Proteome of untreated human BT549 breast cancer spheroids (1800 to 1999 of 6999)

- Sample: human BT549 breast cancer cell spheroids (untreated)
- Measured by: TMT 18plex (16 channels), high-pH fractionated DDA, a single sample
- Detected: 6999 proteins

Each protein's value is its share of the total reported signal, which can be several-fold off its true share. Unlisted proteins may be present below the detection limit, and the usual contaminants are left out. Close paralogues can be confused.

Methyl-CpG-binding protein 2 (MECP2): 0.011%; Calcium-binding and coiled-coil domain-containing protein 1 (CALCOCO1): 0.011%; Peptidyl-prolyl cis-trans isomerase FKBP8 (FKBP8): 0.011%; NADH dehydrogenase [ubiquinone] iron-sulfur protein 2, mitochondrial (NDUFS2): 0.011%; Profilin-2 (PFN2): 0.011%; Large ribosomal subunit protein mL44 (MRPL44): 0.011%; 26S proteasome non-ATPase regulatory subunit 8 (PSMD8): 0.011%; Tripartite motif-containing protein 26 (TRIM26): 0.011%; ADP-sugar pyrophosphatase (NUDT5): 0.011%; Constitutive coactivator of PPAR-gamma-like protein 1 (FAM120A): 0.011%; Adenylosuccinate lyase (ADSL): 0.011%; RRP15-like protein (RRP15): 0.011%; RNA-binding protein 34 (RBM34): 0.011%; Cathepsin B (CTSB): 0.011%; Large ribosomal subunit protein uL14 (RPL23): 0.011%; U4/U6 small nuclear ribonucleoprotein Prp31 (PRPF31): 0.011%.
NudC domain-containing protein 3 (NUDCD3): 0.011%; Ubiquitin carboxyl-terminal hydrolase isozyme L5 (UCHL5): 0.011%; Flavin reductase (NADPH) (BLVRB): 0.011%; Activity-dependent neuroprotector homeobox protein (ADNP): 0.011%; Integrin-linked kinase-associated serine/threonine phosphatase 2C (ILKAP): 0.011%; Forkhead box protein K1 (FOXK1): 0.011%; Mitochondrial disaggregase (CLPB): 0.011%; Rab GTPase-activating protein 1-like, isoform 10 (RABGAP1L): 0.011%; Disks large homolog 1 (DLG1): 0.011%; Sorting nexin-27 (SNX27): 0.011%; Cytoskeleton-associated protein 2 (CKAP2): 0.011%; Thymocyte nuclear protein 1 (THYN1): 0.011%; Syntaxin-5 (STX5): 0.011%; Transformation/transcription domain-associated protein (TRRAP): 0.011%; Endoplasmic reticulum-Golgi intermediate compartment protein 3 (ERGIC3): 0.011%; Superkiller complex protein 2 (SKIC2): 0.011%.
Prostaglandin reductase 1 (PTGR1): 0.011%; Glutathione S-transferase Mu 2 (GSTM2): 0.011%; 1-phosphatidylinositol 4,5-bisphosphate phosphodiesterase delta-1 (PLCD1): 0.011%; Echinoderm microtubule-associated protein-like 4 (EML4): 0.011%; Disabled homolog 2-interacting protein (DAB2IP): 0.011%; Armadillo repeat-containing protein 6 (ARMC6): 0.011%; B-cell lymphoma/leukemia 10 (BCL10): 0.011%; Ataxin-10 (ATXN10): 0.011%; Pachytene checkpoint protein 2 homolog (TRIP13): 0.011%; Deoxyribonuclease-2-alpha (DNASE2): 0.011%; Large ribosomal subunit protein bL19m (MRPL19): 0.011%; Golgin subfamily A member 3 (GOLGA3): 0.011%; Ethanolamine-phosphate cytidylyltransferase (PCYT2): 0.011%; Leydig cell tumor 10 kDa protein homolog (C19orf53): 0.011%; DCC-interacting protein 13-alpha (APPL1): 0.011%; Protein SCO1 homolog, mitochondrial (SCO1): 0.011%.
Formin-binding protein 1-like (FNBP1L): 0.011%; Kynurenine--oxoglutarate transaminase 3 (KYAT3): 0.011%; Cellular tumor antigen p53 (TP53): 0.011%; Nucleoporin SEH1 (SEH1L): 0.011%; SUN domain-containing protein 2 (SUN2): 0.011%; Protein NDRG3 (NDRG3): 0.011%; COP9 signalosome complex subunit 1 (GPS1): 0.011%; ATP-dependent zinc metalloprotease YME1L1 (YME1L1): 0.011%; Charged multivesicular body protein 3 (CHMP3): 0.011%; Maspardin (SPG21): 0.011%; Neuroplastin (NPTN): 0.011%; Proteasome subunit alpha type-2 (PSMA2): 0.011%; Protein HEXIM1 (HEXIM1): 0.011%; Pre-mRNA-splicing regulator WTAP (WTAP): 0.011%; Malectin (MLEC): 0.011%; Collagen alpha-2(VI) chain (COL6A2): 0.011%.
Cleavage and polyadenylation specificity factor subunit 3 (CPSF3): 0.011%; YTH domain-containing protein 1 (YTHDC1): 0.011%; Ubiquitin domain-containing protein UBFD1 (UBFD1): 0.011%; Epidermal growth factor receptor substrate 15-like 1 (EPS15L1): 0.011%; Transcription initiation factor IIE subunit beta (GTF2E2): 0.011%; Protein CIP2A (CIP2A): 0.011%; Transmembrane emp24 domain-containing protein 7 (TMED7): 0.011%; Malignant T-cell-amplified sequence 1 (MCTS1): 0.011%; Mitochondrial genome maintenance exonuclease 1 (MGME1): 0.011%; Proteasome subunit beta type-8 (PSMB8): 0.011%; Choline-phosphate cytidylyltransferase A (PCYT1A): 0.011%; Small ribosomal subunit protein mS22 (MRPS22): 0.011%; Eukaryotic translation initiation factor 3 subunit G (EIF3G): 0.011%; Large ribosomal subunit protein eL32 (RPL32): 0.011%; NADH dehydrogenase [ubiquinone] 1 alpha subcomplex assembly factor 2 (NDUFAF2): 0.011%; LEM domain-containing protein 2 (LEMD2): 0.011%.
WASH complex subunit 4 (WASHC4): 0.011%; Collagen alpha-1(XV) chain (COL15A1): 0.011%; Serine/threonine-protein phosphatase 6 regulatory ankyrin repeat subunit A (ANKRD28): 0.011%; Polyadenylate-binding protein-interacting protein 1 (PAIP1): 0.011%; Replication factor C subunit 1 (RFC1): 0.011%; Zinc finger MYM-type protein 2 (ZMYM2): 0.011%; Creatine kinase B-type (CKB): 0.011%; tRNA (guanine(6)-N(2))-methyltransferase THUMP3 (THUMPD3): 0.011%; TBC1 domain family member 9B (TBC1D9B): 0.011%; Tumor protein D52 (TPD52): 0.011%; Nuclear pore glycoprotein p62 (NUP62): 0.011%; Serine palmitoyltransferase 1 (SPTLC1): 0.011%; BPTF-associated chromatin complex component 1 (BACC1): 0.01%; Cullin-4A (CUL4A): 0.01%; Sigma intracellular receptor 2 (TMEM97): 0.01%; TATA element modulatory factor (TMF1): 0.01%.
Telomerase RNA component interacting RNase (TRIR): 0.01%; Ras GTPase-activating protein-binding protein 2 (G3BP2): 0.01%; Amine oxidase [flavin-containing] B (MAOB): 0.01%; Lysophosphatidylcholine acyltransferase 1 (LPCAT1): 0.01%; Inactive C-alpha-formylglycine-generating enzyme 2 (SUMF2): 0.01%; Cytochrome c oxidase assembly factor 7 (COA7): 0.01%; NADH dehydrogenase [ubiquinone] 1 beta subcomplex subunit 10 (NDUFB10): 0.01%; Protein FAM162A (FAM162A): 0.01%; Protein phosphatase 1 regulatory subunit 7 (PPP1R7): 0.01%; Nuclear protein localization protein 4 homolog (NPLOC4): 0.01%; Oxidation resistance protein 1 (OXR1): 0.01%; COP9 signalosome complex subunit 3 (COPS3): 0.01%; Very-long-chain (3R)-3-hydroxyacyl-CoA dehydratase 2 (HACD2): 0.01%; Phosphatidylinositol 4-kinase type 2-alpha (PI4K2A): 0.01%; Heat shock 70 kDa protein 14 (HSPA14): 0.01%; Protein NipSnap homolog 2 (NIPSNAP2): 0.01%.
5'-AMP-activated protein kinase catalytic subunit alpha-1 (PRKAA1): 0.01%; Small ribosomal subunit protein bS1m (MRPS28): 0.01%; Tumor suppressor ARF (CDKN2A): 0.01%; Thymidine phosphorylase (TYMP): 0.01%; Proteasome subunit beta type-1 (PSMB1): 0.01%; SLIT-ROBO Rho GTPase-activating protein 2 (SRGAP2): 0.01%; Inositol-3-phosphate synthase 1 (ISYNA1): 0.01%; Syntaxin-7 (STX7): 0.01%; Integrin alpha-3 (ITGA3): 0.01%; Leucine zipper transcription factor-like protein 1 (LZTFL1): 0.01%; YTH domain-containing family protein 3 (YTHDF3): 0.01%; Myelin protein zero-like protein 1 (MPZL1): 0.01%; Small ribosomal subunit protein eS27 (RPS27): 0.01%; Mesencephalic astrocyte-derived neurotrophic factor (MANF): 0.01%; Afadin (AFDN): 0.01%; Mannosyl-oligosaccharide 1,2-alpha-mannosidase IA (MAN1A1): 0.01%.
Active breakpoint cluster region-related protein (ABR): 0.01%; Small ribosomal subunit protein uS7m (MRPS7): 0.01%; Huntingtin (HTT): 0.01%; Translocation protein SEC62 (SEC62): 0.01%; Phenylalanine--tRNA ligase alpha subunit (FARSA): 0.01%; ATP synthase peripheral stalk subunit F6, mitochondrial (ATP5PF): 0.01%; Beta-hexosaminidase subunit alpha (HEXA): 0.01%; Pyridoxal-dependent decarboxylase domain-containing protein 1 (PDXDC1): 0.01%; Peptidyl-prolyl cis-trans isomerase-like 4 (PPIL4): 0.01%; NADH dehydrogenase [ubiquinone] 1 alpha subcomplex subunit 6 (NDUFA6): 0.01%; RAC-alpha serine/threonine-protein kinase (AKT1): 0.01%; Ubiquitin thioesterase otulin (OTULIN): 0.01%; Cingulin (CGN): 0.01%; Oligoribonuclease, mitochondrial (REXO2): 0.01%; G-patch domain and KOW motifs-containing protein (GPKOW): 0.01%; Caveolae-associated protein 3 (CAVIN3): 0.01%.
Serine/threonine-protein kinase Nek9 (NEK9): 0.01%; Isocitrate dehydrogenase [NAD] subunit gamma, mitochondrial (IDH3G): 0.01%; DDRGK domain-containing protein 1 (DDRGK1): 0.01%; Jupiter microtubule associated homolog 2 (JPT2): 0.01%; Glycogenin-1 (GYG1): 0.01%; Ubiquitin-conjugating enzyme E2 Z (UBE2Z): 0.01%; Peptidylprolyl isomerase domain and WD repeat-containing protein 1 (PPWD1): 0.01%; Vacuolar protein sorting-associated protein 11 homolog (VPS11): 0.01%; Serine/threonine-protein kinase Nek7 (NEK7): 0.01%; Ribosome maturation protein SBDS (SBDS): 0.01%; E3 ubiquitin-protein ligase DTX3L (DTX3L): 0.01%; Transcriptional repressor p66-beta (GATAD2B): 0.01%; Zinc finger ZZ-type and EF-hand domain-containing protein 1 (ZZEF1): 0.01%; ADP/ATP translocase 3 (SLC25A6): 0.01%; Myelin expression factor 2 (MYEF2): 0.01%; 7SK snRNA methylphosphate capping enzyme (MEPCE): 0.01%.
U5 small nuclear ribonucleoprotein 40 kDa protein (SNRNP40): 0.01%; Adrenodoxin, mitochondrial (FDX1): 0.0099%; Actin-histidine N-methyltransferase (SETD3): 0.0099%; Casein kinase I isoform alpha (CSNK1A1): 0.0099%; Nucleosome assembly protein 1-like 4 (NAP1L4): 0.0099%; Vacuolar protein sorting-associated protein 16 homolog (VPS16): 0.0099%; Apolipoprotein L2 (APOL2): 0.0099%; Heme-binding protein 1 (HEBP1): 0.0099%; Proteasome subunit beta type-4 (PSMB4): 0.0099%; Calcium uptake protein 1, mitochondrial (MICU1): 0.0099%; Serine/threonine-protein kinase 3 (STK3): 0.0099%; Antigen peptide transporter 2 (TAP2): 0.0099%; Glucose 1,6-bisphosphate synthase (PGM2L1): 0.0099%; Telomere-associated protein RIF1 (RIF1): 0.0099%; Programmed cell death protein 10 (PDCD10): 0.0099%; Tyrosine-protein kinase Yes (YES1): 0.0098%.
Myosin phosphatase Rho-interacting protein (MPRIP): 0.0098%; Ras-related protein Rab-9A (RAB9A): 0.0098%; Chaperone Ric-8A (RIC8A): 0.0098%; Gamma-interferon-inducible protein 16 (IFI16): 0.0098%; Leucine-rich repeat flightless-interacting protein 2 (LRRFIP2): 0.0098%; 26S proteasome non-ATPase regulatory subunit 14 (PSMD14): 0.0098%; Eukaryotic translation initiation factor 5 (EIF5): 0.0098%; Electron transfer flavoprotein-ubiquinone oxidoreductase, mitochondrial (ETFDH): 0.0098%; Serine/arginine-rich splicing factor 9 (SRSF9): 0.0098%; Serine/arginine repetitive matrix protein 1 (SRRM1): 0.0098%; Opioid growth factor receptor (OGFR): 0.0098%; Ras-related protein Rab-4A (RAB4A): 0.0098%; Pyruvate dehydrogenase phosphatase regulatory subunit, mitochondrial (PDPR): 0.0098%; Telomere length regulation protein TEL2 homolog (TELO2): 0.0097%; ADP-ribosylation factor GTPase-activating protein 2 (ARFGAP2): 0.0097%; GPI-anchor transamidase component GPAA1 (GPAA1): 0.0097%.
Histone H1.2 (H1-2): 0.0097%; Endophilin-B2 (SH3GLB2): 0.0097%; Lactoylglutathione lyase (GLO1): 0.0097%; ADP-ribosylation factor-like protein 3 (ARL3): 0.0097%; Oxaloacetate tautomerase FAHD1, mitochondrial (FAHD1): 0.0097%; Zinc finger CCCH domain-containing protein 11A (ZC3H11A): 0.0097%; Golgi reassembly-stacking protein 2 (GORASP2): 0.0097%; Chromobox protein homolog 1 (CBX1): 0.0097%.